# Saccharomyces cerevisiae PGD1, Mediator of RNA polymerase II transcription subunit 3 [P40356]

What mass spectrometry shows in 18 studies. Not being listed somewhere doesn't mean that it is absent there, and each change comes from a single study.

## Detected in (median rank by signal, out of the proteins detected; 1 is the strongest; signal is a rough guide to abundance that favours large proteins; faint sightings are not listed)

* cultured cells: rank 2100 of 4000 (15 studies, middle half 1600 to 2400)

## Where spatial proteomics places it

* nucleus: yeast cells

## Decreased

* atg13 deletion vs wild type, both under nitrogen starvation — Saccharomyces cerevisiae W303-derived yeast cells — 1.9x (n=3)
* atg13 pho81 double deletion vs wild type, both under nitrogen starvation — Saccharomyces cerevisiae W303-derived yeast cells — 2x (n=3)

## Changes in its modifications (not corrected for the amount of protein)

* S191 phosphorylation (P40356): rapamycin for 1 h vs untreated, in npr1 deletion cells — Saccharomyces cerevisiae cells grown in synthetic dextrose complete medium — 1.9x higher (n=3)
* S191 phosphorylation (P40356): nitrogen starvation vs exponential growth, wild type — Saccharomyces cerevisiae wild-type cells grown in synthetic dextrose complete medium — 2x higher (n=6)